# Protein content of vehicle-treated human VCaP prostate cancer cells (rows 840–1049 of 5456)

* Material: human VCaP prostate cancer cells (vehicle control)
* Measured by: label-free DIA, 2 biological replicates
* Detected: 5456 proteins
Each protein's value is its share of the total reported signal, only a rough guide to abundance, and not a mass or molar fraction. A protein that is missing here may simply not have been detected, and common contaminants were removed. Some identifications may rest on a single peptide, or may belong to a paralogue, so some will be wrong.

Rank	Gene	Protein id	Description	Share (%)
840	RER1	O15258	Protein RER1	0.023
841	NDUFV1	P49821	NADH dehydrogenase [ubiquinone] flavoprotein 1, mitochondrial	0.023
842	SMS	P52788	Spermine synthase	0.023
843	RAB3B	P20337	Ras-related protein Rab-3B	0.023
844	EIF3A	Q14152	Eukaryotic translation initiation factor 3 subunit A	0.023
845	USP5	P45974	Ubiquitin carboxyl-terminal hydrolase 5	0.023
846	SERBP1	Q8NC51	SERPINE1 mRNA-binding protein 1	0.023
847	NUCB2	P80303	Nucleobindin-2	0.022
848	HCK/YES1/BLK/…	P08631	Tyrosine-protein kinase HCK	0.022
849	LBR	Q14739	Delta(14)-sterol reductase LBR	0.022
850	COX6B1	P14854	Cytochrome c oxidase subunit 6B1	0.022
851	GOLM1	Q8NBJ4	Golgi membrane protein 1	0.022
852	PSME2	Q9UL46	Proteasome activator complex subunit 2	0.022
853	STEAP2	Q8NFT2	Metalloreductase STEAP2	0.022
854	UQCRQ	O14949	Cytochrome b-c1 complex subunit 8	0.022
855	TMEM205	Q6UW68	Transmembrane protein 205	0.022
856	COPZ1	P61923	Coatomer subunit zeta-1	0.022
857	MTCH2	Q9Y6C9	Mitochondrial carrier homolog 2	0.022
858	FOLH1B/FOLH1	Q9HBA9	Putative N-acetylated-alpha-linked acidic dipeptidase	0.022
859	SUMO2	P61956	Small ubiquitin-related modifier 2	0.022
860	ASAH1	Q13510	Acid ceramidase	0.022
861	ACADM	P11310	Medium-chain specific acyl-CoA dehydrogenase, mitochondrial	0.022
862	ALDH4A1	P30038	Delta-1-pyrroline-5-carboxylate dehydrogenase, mitochondrial	0.022
863	LSS	P48449	Lanosterol synthase	0.022
864	COPB1	P53618	Coatomer subunit beta	0.022
865	HMGCS1/HMGCS2	Q01581	Hydroxymethylglutaryl-CoA synthase, cytoplasmic	0.022
866	TRMT112	Q9UI30	Multifunctional methyltransferase subunit TRM112-like protein	0.022
867	NDUFS2	O75306	NADH dehydrogenase [ubiquinone] iron-sulfur protein 2, mitochondrial	0.022
868	HNRNPUL1	Q9BUJ2	Heterogeneous nuclear ribonucleoprotein U-like protein 1	0.022
869	SRRM2	Q9UQ35	Serine/arginine repetitive matrix protein 2	0.022
870	APEH	P13798	Acylamino-acid-releasing enzyme	0.022
871	HCFC1	P51610	Host cell factor 1	0.022
872	IARS1	P41252	Isoleucine--tRNA ligase, cytoplasmic	0.022
873	RPS24	P62847	Small ribosomal subunit protein eS24	0.022
874	GNB1	P62873	Guanine nucleotide-binding protein G(I)/G(S)/G(T) subunit beta-1	0.021
875	NIT2	Q9NQR4	Omega-amidase NIT2	0.021
876	ACTN1	P12814	Alpha-actinin-1	0.021
877	SRSF11	Q05519	Serine/arginine-rich splicing factor 11	0.021
878	MANF	P55145	Mesencephalic astrocyte-derived neurotrophic factor	0.021
879	SNRNP40	Q96DI7	U5 small nuclear ribonucleoprotein 40 kDa protein	0.021
880	GSR	P00390	Glutathione reductase, mitochondrial	0.021
881	GCN1	Q92616	Stalled ribosome sensor GCN1	0.021
882	GMPPB	Q9Y5P6	Mannose-1-phosphate guanylyltransferase catalytic subunit beta	0.021
883	NSF	P46459	Vesicle-fusing ATPase	0.021
884	ACTN2/ACTN4/ACTN1/…	P35609	Alpha-actinin-2	0.021
885	TFRC	P02786	Transferrin receptor protein 1	0.021
886	ATP5MK	Q96IX5	ATP synthase F(0) complex subunit k, mitochondrial	0.021
887	MCM7	P33993	DNA replication licensing factor MCM7	0.021
888	PYM1	Q9BRP8	Partner of Y14 and mago	0.021
889	UPF1	Q92900	Regulator of nonsense transcripts 1	0.021
890	EMD	P50402	Emerin	0.021
891	RPA1	P27694	Replication protein A 70 kDa DNA-binding subunit	0.021
892	HNRNPAB	Q99729	Heterogeneous nuclear ribonucleoprotein A/B	0.021
893	AK4	P27144	Adenylate kinase 4, mitochondrial	0.021
894	TXNL1	O43396	Thioredoxin-like protein 1	0.021
895	PSMA3	P25788	Proteasome subunit alpha type-3	0.021
896	ARPC4	P59998	Actin-related protein 2/3 complex subunit 4	0.021
897	ZNF207	O43670	BUB3-interacting and GLEBS motif-containing protein ZNF207	0.021
898	ACOT13	Q9NPJ3	Acyl-coenzyme A thioesterase 13	0.021
899	GSS	P48637	Glutathione synthetase	0.021
900	RNPEP	Q9H4A4	Aminopeptidase B	0.021
901	LGALS3BP	Q08380	Galectin-3-binding protein	0.021
902	TFG	Q92734	Protein TFG	0.021
903	CIRBP	Q14011	Cold-inducible RNA-binding protein	0.021
904	GUSB	P08236	Beta-glucuronidase	0.021
905	SSR1	P43307	Translocon-associated protein subunit alpha	0.02
906	SEPTIN7	Q16181	Septin-7	0.02
907	SEC24C	P53992	Protein transport protein Sec24C	0.02
908	MRPL11	Q9Y3B7	Large ribosomal subunit protein uL11m	0.02
909	ERH	P84090	Enhancer of rudimentary homolog	0.02
910	WARS1	P23381	Tryptophan--tRNA ligase, cytoplasmic	0.02
911	CBR4	Q8N4T8	3-oxoacyl-[acyl-carrier-protein] reductase	0.02
912	PSMB6	P28072	Proteasome subunit beta type-6	0.02
913	SLC25A12/SLC25A13	O75746	Electrogenic aspartate/glutamate antiporter SLC25A12, mitochondrial	0.02
914	MAT2A	P31153	S-adenosylmethionine synthase isoform type-2	0.02
915	DEK	P35659	Protein DEK	0.02
916	HSD17B12	Q53GQ0	Very-long-chain 3-oxoacyl-CoA reductase	0.02
917	RSL1D1	O76021	Ribosomal L1 domain-containing protein 1	0.02
918	RCN1	Q15293	Reticulocalbin-1	0.02
919	RPS29	P62273	Small ribosomal subunit protein uS14	0.02
920	NIPSNAP1	Q9BPW8	Protein NipSnap homolog 1	0.02
921	RALY	Q9UKM9	RNA-binding protein Raly	0.02
922	MRPL38	Q96DV4	Large ribosomal subunit protein mL38	0.02
923	FLNA	P21333	Filamin-A	0.02
924	SCYL1	Q96KG9	N-terminal kinase-like protein	0.02
925	LNPK	Q9C0E8	Endoplasmic reticulum junction formation protein lunapark	0.02
926	RTRAF	Q9Y224	RNA transcription, translation and transport factor protein	0.02
927	SEPTIN11	Q9NVA2	Septin-11	0.02
928	RBM3	P98179	RNA-binding protein 3	0.02
929	RRM1	P23921	Ribonucleoside-diphosphate reductase large subunit	0.02
930	COX5A	P20674	Cytochrome c oxidase subunit 5A, mitochondrial	0.02
931	COX20	Q5RI15	Cytochrome c oxidase assembly protein COX20, mitochondrial	0.02
932	EIF3D	O15371	Eukaryotic translation initiation factor 3 subunit D	0.02
933	SEPHS1	P49903	Selenide, water dikinase 1	0.02
934	LCP1	P13796	Plastin-2	0.02
935	PVR	P15151	Poliovirus receptor	0.02
936	DDX3X/DDX3Y	O00571	ATP-dependent RNA helicase DDX3X	0.02
937	NDUFB10	O96000	NADH dehydrogenase [ubiquinone] 1 beta subcomplex subunit 10	0.02
938	NSFL1C	Q9UNZ2	NSFL1 cofactor p47	0.02
939	RABL6	Q3YEC7	Rab-like protein 6	0.02
940	PAFAH1B3	Q15102	Platelet-activating factor acetylhydrolase IB subunit alpha1	0.02
941	NDUFS8	O00217	NADH dehydrogenase [ubiquinone] iron-sulfur protein 8, mitochondrial	0.02
942	SRP9	P49458	Signal recognition particle 9 kDa protein	0.02
943	EIF3CL/EIF3C	B5ME19	Eukaryotic translation initiation factor 3 subunit C-like protein	0.02
944	TXNRD1	Q16881	Thioredoxin reductase 1, cytoplasmic	0.02
945	NSUN2	Q08J23	RNA cytosine C(5)-methyltransferase NSUN2	0.02
946	GSPT1	P15170	Eukaryotic peptide chain release factor GTP-binding subunit ERF3A	0.02
947	PLEC/EPPK1	Q15149	Plectin	0.02
948	ATP5MJ	P56378	ATP synthase F(0) complex subunit j, mitochondrial	0.02
949	JPT1	Q9UK76	Jupiter microtubule associated homolog 1	0.02
950	COX7C	P15954	Cytochrome c oxidase subunit 7C, mitochondrial	0.019
951	NCBP1	Q09161	Nuclear cap-binding protein subunit 1	0.019
952	BRIX1	Q8TDN6	Ribosome biogenesis protein BRX1 homolog	0.019
953	TOP1	P11387	DNA topoisomerase 1	0.019
954	SARG	Q9BW04	Specifically androgen-regulated gene protein	0.019
955	MARK2	Q7KZI7	Serine/threonine-protein kinase MARK2	0.019
956	MYH10	P35580	Myosin-10	0.019
957	MRPL15	Q9P015	Large ribosomal subunit protein uL15m	0.019
958	SCO1	O75880	Protein SCO1 homolog, mitochondrial	0.019
959	ANXA2P2/ANXA2	A6NMY6	Putative annexin A2-like protein	0.019
960	CTBP1	Q13363	C-terminal-binding protein 1	0.019
961	PMPCA	Q10713	Mitochondrial-processing peptidase subunit alpha	0.019
962	PNN	Q9H307	Pinin	0.019
963	MAOB/MAOA	P27338	Amine oxidase [flavin-containing] B	0.019
964	PSME3	P61289	Proteasome activator complex subunit 3	0.019
965	TCOF1	Q13428	Treacle protein	0.019
966	ILKAP	Q9H0C8	Integrin-linked kinase-associated serine/threonine phosphatase 2C	0.019
967	PDXK	O00764	Pyridoxal kinase	0.019
968	NUCB1	Q02818	Nucleobindin-1	0.019
969	ISYNA1	Q9NPH2	Inositol-3-phosphate synthase 1	0.019
970	WBP11	Q9Y2W2	WW domain-binding protein 11	0.019
971	PCMT1	P22061	Protein-L-isoaspartate(D-aspartate) O-methyltransferase	0.019
972	RNF126	Q9BV68	E3 ubiquitin-protein ligase RNF126	0.019
973	ASB6	Q9NWX5	Ankyrin repeat and SOCS box protein 6	0.019
974	RPA2	P15927	Replication protein A 32 kDa subunit	0.019
975	LMNA	P02545	Prelamin-A/C	0.019
976	CAPNS2/CAPNS1	Q96L46	Calpain small subunit 2	0.019
977	TPM4	P67936	Tropomyosin alpha-4 chain	0.019
978	SMARCA4/SMARCA2	P51532	SWI/SNF-related matrix-associated actin-dependent regulator of chromatin subfamily A member 4	0.019
979	TWF1	Q12792	Twinfilin-1	0.019
980	YTHDF1/YTHDF3/YTHDF2	Q9BYJ9	YTH domain-containing family protein 1	0.019
981	FNBP1L	Q5T0N5	Formin-binding protein 1-like	0.019
982	AHSA1	O95433	Activator of 90 kDa heat shock protein ATPase homolog 1	0.019
983	PSMD1	Q99460	26S proteasome non-ATPase regulatory subunit 1	0.019
984	CKAP4	Q07065	Cytoskeleton-associated protein 4	0.019
985	SMU1	Q2TAY7	WD40 repeat-containing protein SMU1	0.019
986	SMARCE1	Q969G3	SWI/SNF-related matrix-associated actin-dependent regulator of chromatin subfamily E member 1	0.019
987	ETF1	P62495	Eukaryotic peptide chain release factor subunit 1	0.019
988	SRPK2	P78362	SRSF protein kinase 2	0.019
989	SON	P18583	Protein SON	0.019
990	FAF2	Q96CS3	FAS-associated factor 2	0.019
991	ABHD14B	Q96IU4	Putative protein-lysine deacylase ABHD14B	0.019
992	ALDH1B1	P30837	Aldehyde dehydrogenase X, mitochondrial	0.019
993	SUMO1P1/SUMO1	G2XKQ0	Small ubiquitin-related modifier 5	0.019
994	MCM3	P25205	DNA replication licensing factor MCM3	0.018
995	EIF3L	Q9Y262	Eukaryotic translation initiation factor 3 subunit L	0.018
996	GRSF1	Q12849	G-rich sequence factor 1	0.018
997	RPL36A/RPL36AL	P83881	Large ribosomal subunit protein eL42	0.018
998	NDUFB9	Q9Y6M9	NADH dehydrogenase [ubiquinone] 1 beta subcomplex subunit 9	0.018
999	TOMM70	O94826	Mitochondrial import receptor subunit TOM70	0.018
1000	ATXN2L	Q8WWM7	Ataxin-2-like protein	0.018
1001	TTLL12	Q14166	Tubulin--tyrosine ligase-like protein 12	0.018
1002	NDUFS3	O75489	NADH dehydrogenase [ubiquinone] iron-sulfur protein 3, mitochondrial	0.018
1003	MTAP	Q13126	S-methyl-5'-thioadenosine phosphorylase	0.018
1004	PSMB2	P49721	Proteasome subunit beta type-2	0.018
1005	CAST	P20810	Calpastatin	0.018
1006	TMT1A	Q9H8H3	Thiol S-methyltransferase TMT1A	0.018
1007	GFUS	Q13630	GDP-L-fucose synthase	0.018
1008	EIF3J	O75822	Eukaryotic translation initiation factor 3 subunit J	0.018
1009	RELA	Q04206	Transcription factor p65	0.018
1010	USP7	Q93009	Ubiquitin carboxyl-terminal hydrolase 7	0.018
1011	NDUFA2	O43678	NADH dehydrogenase [ubiquinone] 1 alpha subcomplex subunit 2	0.018
1012	SEC11A	P67812	Signal peptidase complex catalytic subunit SEC11A	0.018
1013	CCAR1	Q8IX12	Cell division cycle and apoptosis regulator protein 1	0.018
1014	EPHX1	P07099	Epoxide hydrolase 1	0.018
1015	SAP18	O00422	Histone deacetylase complex subunit SAP18	0.018
1016	NUDC	Q9Y266	Nuclear migration protein nudC	0.018
1017	GM2A	P17900	Ganglioside GM2 activator	0.018
1018	TOMM40	O96008	Mitochondrial import receptor subunit TOM40 homolog	0.018
1019	COPE	O14579	Coatomer subunit epsilon	0.018
1020	PTPA	Q15257	Serine/threonine-protein phosphatase 2A activator	0.018
1021	DDX46	Q7L014	Probable ATP-dependent RNA helicase DDX46	0.018
1022	COPS6	Q7L5N1	COP9 signalosome complex subunit 6	0.018
1023	UBQLN2/UBQLN1	Q9UHD9	Ubiquilin-2	0.018
1024	DPYSL2	Q16555	Dihydropyrimidinase-related protein 2	0.018
1025	PSAT1	Q9Y617	Phosphoserine aminotransferase	0.018
1026	MIX23	Q4VC31	Protein MIX23	0.018
1027	BLMH	Q13867	Bleomycin hydrolase	0.018
1028	PGM3	O95394	Phosphoacetylglucosamine mutase	0.018
1029	AP2B1	P63010	AP-2 complex subunit beta	0.018
1030	SKP1	P63208	S-phase kinase-associated protein 1	0.018
1031	FAM98A/FAM98B	Q8NCA5	Protein FAM98A	0.018
1032	SOD2	P04179	Superoxide dismutase [Mn], mitochondrial	0.017
1033	FABP5	Q01469	Fatty acid-binding protein 5	0.017
1034	RNH1	P13489	Ribonuclease inhibitor	0.017
1035	PYCR1	P32322	Pyrroline-5-carboxylate reductase 1, mitochondrial	0.017
1036	CDH1	P12830	Cadherin-1	0.017
1037	SDHB	P21912	Succinate dehydrogenase [ubiquinone] iron-sulfur subunit, mitochondrial	0.017
1038	MCTS1	Q9ULC4	Malignant T-cell-amplified sequence 1	0.017
1039	PSMC3	P17980	26S proteasome regulatory subunit 6A	0.017
1040	NDRG3	Q9UGV2	Protein NDRG3	0.017
1041	ACP1	P24666	Low molecular weight phosphotyrosine protein phosphatase	0.017
1042	VPS35	Q96QK1	Vacuolar protein sorting-associated protein 35	0.017
1043	EPB41	P11171	Protein 4.1	0.017
1044	CACYBP	Q9HB71	Calcyclin-binding protein	0.017
1045	CCDC18	Q5T9S5	Coiled-coil domain-containing protein 18	0.017
1046	NDUFA9	Q16795	NADH dehydrogenase [ubiquinone] 1 alpha subcomplex subunit 9, mitochondrial	0.017
1047	HNRNPUL2	Q1KMD3	Heterogeneous nuclear ribonucleoprotein U-like protein 2	0.017
1048	PSMD12	O00232	26S proteasome non-ATPase regulatory subunit 12	0.017
1049	AIMP1	Q12904	Aminoacyl tRNA synthase complex-interacting multifunctional protein 1	0.017